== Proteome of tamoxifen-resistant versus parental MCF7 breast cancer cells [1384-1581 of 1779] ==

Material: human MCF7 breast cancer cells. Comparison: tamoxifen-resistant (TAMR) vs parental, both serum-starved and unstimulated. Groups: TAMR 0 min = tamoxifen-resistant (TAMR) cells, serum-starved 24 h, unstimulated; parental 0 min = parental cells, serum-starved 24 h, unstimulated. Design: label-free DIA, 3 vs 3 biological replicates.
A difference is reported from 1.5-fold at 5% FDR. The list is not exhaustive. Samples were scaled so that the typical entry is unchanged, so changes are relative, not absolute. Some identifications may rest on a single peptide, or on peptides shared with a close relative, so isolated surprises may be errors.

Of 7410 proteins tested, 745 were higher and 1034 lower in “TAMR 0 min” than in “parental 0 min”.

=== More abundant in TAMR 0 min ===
  LRPAP1: 1.6-fold, q=0.001
  SLC12A7: 1.6-fold, q=0.0009
  ITPRID2: 1.6-fold, q=0.01
  ERAP1: 1.6-fold, q=0.003
  VDAC1: 1.6-fold, q=0.0008
  ANK3: 1.6-fold, q=0.002
  TAF8: 1.6-fold, q=0.003
  ABHD16A: 1.6-fold, q=0.0007
  FBL: 1.6-fold, q=0.008
  NT5C3A: 1.6-fold, q=0.001
  IRF2BPL: 1.6-fold, q=0.001
  DICER1: 1.6-fold, q=0.002
  CHD3: 1.6-fold, q=0.002
  TMEM65: 1.6-fold, q=0.001
  UBIAD1: 1.6-fold, q=0.02
  FMC1: 1.6-fold, q=0.03
  RXRB: 1.5-fold, q=0.005
  DCP2: 1.5-fold, q=0.003
  PTK7: 1.5-fold, q=0.0008
  KIF21A: 1.5-fold, q=0.002
  RGL2: 1.5-fold, q=0.003
  GPR107: 1.5-fold, q=0.006
  WARS2: 1.5-fold, q=0.0009
  SMPD1: 1.5-fold, q=0.03
  LYPLA1: 1.5-fold, q=0.0005
  CLIC1: 1.5-fold, q=0.0008
  PAM16: 1.5-fold, q=0.005
  GYG1: 1.5-fold, q=0.003
  EZR: 1.5-fold, q=0.0006
  ZBTB21: 1.5-fold, q=0.006
  NDUFC1: 1.5-fold, q=0.01
  MTPAP: 1.5-fold, q=0.002
  RSL24D1: 1.5-fold, q=0.04
  KLHL7: 1.5-fold, q=0.03
  PACSIN2: 1.5-fold, q=0.0005
  NEO1: 1.5-fold, q=0.009
  BTD: 1.5-fold, q=0.005
  PHPT1: 1.5-fold, q=0.03
  PNISR: 1.5-fold, q=0.02
  SP2: 1.5-fold, q=0.005
  LPGAT1: 1.5-fold, q=0.02
  HTATSF1: 1.5-fold, q=0.001
  CFL1: 1.5-fold, q=0.003
  FTO: 1.5-fold, q=0.0006
  CTSL: 1.5-fold, q=0.006
  APIP: 1.5-fold, q=0.001
  GOPC: 1.5-fold, q=0.0009
  AUH: 1.5-fold, q=0.0007
  RAB24: 1.5-fold, q=0.004
  RHPN2: 1.5-fold, q=0.002
  RABL6: 1.5-fold, q=0.0005
  MTSS2: 1.5-fold, q=0.02
  LRRFIP1: 1.5-fold, q=0.0007
  AP3M2: 1.5-fold, q=0.006
  RUFY2: 1.5-fold, q=0.01
  BCL2L12: 1.5-fold, q=0.004
  GMFB: 1.5-fold, q=0.001
  CRAT: 1.5-fold, q=0.05
  DSTN: 1.5-fold, q=0.001
  PKP2: 1.5-fold, q=0.0009
  SPIN1: 1.5-fold, q=0.02
  FKBP2: 1.5-fold, q=0.001
  STK38: 1.5-fold, q=0.002
  GOLPH3: 1.5-fold, q=0.008
  MDH2: 1.5-fold, q=0.001
  PTMA: 1.5-fold, q=0.001
  ALDH6A1: 1.5-fold, q=0.001
  AK1: 1.5-fold, q=0.002
  KIF2C: 1.5-fold, q=0.005
  PTGR2: 1.5-fold, q=0.002
  LYRM2: 1.5-fold, q=0.004
  TMEM11: 1.5-fold, q=0.03
  UBXN7: 1.5-fold, q=0.003
  ZFAND1: 1.5-fold, q=0.02
  MAFK: 1.5-fold, q=0.03
  NME6: 1.5-fold, q=0.003
  SEC22A: 1.5-fold, q=0.003
  ALG2: 1.5-fold, q=0.002
  WDR74: 1.5-fold, q=0.02
  TSPAN15: 1.5-fold, q=0.005
  GMEB2: 1.5-fold, q=0.003
  PFDN1: 1.5-fold, q=0.003
  LMBRD2: 1.5-fold, q=0.03
  SLC7A6OS: 1.5-fold, q=0.009
  ALDH5A1: 1.5-fold, q=0.006
  NSUN2: 1.5-fold, q=0.001
  BMI1: 1.5-fold, q=0.006
  MCCC1: 1.5-fold, q=0.003
  GPR180: 1.5-fold, q=0.03
  TMUB1: 1.5-fold, q=0.02
  UBE2S: 1.5-fold, q=0.03
  EMC10: 1.5-fold, q=0.001
  NUDT14: 1.5-fold, q=0.03

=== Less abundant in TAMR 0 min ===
  EDEM3: 1.7-fold, q=0.001
  NARS2: 1.7-fold, q=0.001
  TIPIN: 1.7-fold, q=0.007
  ITM2B: 1.7-fold, q=0.01
  WDFY3: 1.7-fold, q=0.03
  EPG5: 1.7-fold, q=0.02
  MSX2: 1.7-fold, q=0.03
  ME2: 1.7-fold, q=0.0003
  POLR2I: 1.7-fold, q=0.002
  SPICE1: 1.7-fold, q=0.005
  GSTK1: 1.7-fold, q=0.0009
  OFD1: 1.7-fold, q=0.03
  STYX: 1.7-fold, q=0.007
  SLC27A2: 1.7-fold, q=0.004
  LRIF1: 1.7-fold, q=0.003
  SEZ6L2: 1.7-fold, q=0.03
  WDR41: 1.7-fold, q=0.0009
  LGALS3BP: 1.7-fold, q=0.001
  TRMT1L: 1.7-fold, q=0.0002
  ACBD7: 1.7-fold, q=0.008
  TKFC: 1.7-fold, q=0.0004
  RBM47: 1.7-fold, q=0.002
  PPIP5K1: 1.7-fold, q=0.02
  CDKAL1: 1.7-fold, q=0.0004
  ST7: 1.7-fold, q=0.007
  EHHADH: 1.7-fold, q=0.005
  NSD1: 1.7-fold, q=0.005
  CT83: 1.7-fold, q=0.005
  CSNK1D: 1.7-fold, q=0.001
  MEA1: 1.7-fold, q=0.03
  INTS4: 1.7-fold, q=0.004
  YAP1: 1.7-fold, q=0.003
  KANK2: 1.7-fold, q=0.02
  SNX30: 1.7-fold, q=0.001
  UBR2: 1.7-fold, q=0.005
  LIPA: 1.7-fold, q=0.01
  MYO1D: 1.7-fold, q=0.002
  FAM111A: 1.7-fold, q=0.04
  CCDC126: 1.7-fold, q=0.03
  LONP2: 1.7-fold, q=0.002
  FDPS: 1.7-fold, q=0.0006
  NCSTN: 1.7-fold, q=0.0004
  RNASEL: 1.7-fold, q=0.007
  GMIP: 1.7-fold, q=0.005
  ALG11: 1.7-fold, q=0.007
  LMNA: 1.7-fold, q=0.0006
  ARHGEF17: 1.7-fold, q=0.004
  PDZD11: 1.7-fold, q=0.002
  TRMT61B: 1.7-fold, q=0.01
  NMRK1: 1.7-fold, q=0.008
  KIF16B: 1.7-fold, q=0.02
  TAF7: 1.7-fold, q=0.004
  CD151: 1.7-fold, q=0.0005
  TBX2: 1.7-fold, q=0.004
  ERBB3: 1.7-fold, q=0.01
  ZWILCH: 1.7-fold, q=0.01
  FLAD1: 1.7-fold, q=0.001
  VAT1: 1.7-fold, q=0.002
  TARS2: 1.7-fold, q=0.0002
  USP11: 1.7-fold, q=0.005
  TIMM8B: 1.7-fold, q=0.03
  ARHGEF1: 1.7-fold, q=0.0003
  DAGLB: 1.7-fold, q=0.001
  UACA: 1.7-fold, q=0.004
  RASAL2: 1.7-fold, q=0.04
  HDAC6: 1.7-fold, q=0.01
  BZW2: 1.7-fold, q=0.0005
  FNDC3A: 1.7-fold, q=0.007
  DVL2: 1.7-fold, q=0.001
  EHBP1L1: 1.7-fold, q=0.002
  OVCA2: 1.7-fold, q=0.001
  SDC2: 1.7-fold, q=0.01
  FBXO7: 1.7-fold, q=0.004
  BAG2: 1.7-fold, q=0.02
  GSS: 1.7-fold, q=0.0002
  B2M: 1.7-fold, q=0.003
  CLK2: 1.7-fold, q=0.01
  NEK1: 1.7-fold, q=0.02
  CGREF1: 1.7-fold, q=0.001
  MANEAL: 1.6-fold, q=0.01
  TUBAL3: 1.6-fold, q=0.007
  CHD1L: 1.6-fold, q=0.0005
  PLS3: 1.6-fold, q=0.0004
  UPF3A: 1.6-fold, q=0.02
  IREB2: 1.6-fold, q=0.02
  POMT1: 1.6-fold, q=0.003
  EML3: 1.6-fold, q=0.0006
  MBIP: 1.6-fold, q=0.03
  PEX16: 1.6-fold, q=0.04
  ZNF185: 1.6-fold, q=0.006
  THADA: 1.6-fold, q=0.004
  SLC16A1: 1.6-fold, q=0.001
  TTI2: 1.6-fold, q=0.002
  NQO2: 1.6-fold, q=0.01
  CHKA: 1.6-fold, q=0.02
  VPS16: 1.6-fold, q=0.0005
  NCAPG2: 1.6-fold, q=0.005
  HMCES: 1.6-fold, q=0.0004
  CD276: 1.6-fold, q=0.0009
  TTC14: 1.6-fold, q=0.02
  MTHFSD: 1.6-fold, q=0.004
  TAF9: 1.6-fold, q=0.01
  CDAN1: 1.6-fold, q=0.003
  MTF2: 1.6-fold, q=0.05
  STXBP2: 1.6-fold, q=0.0005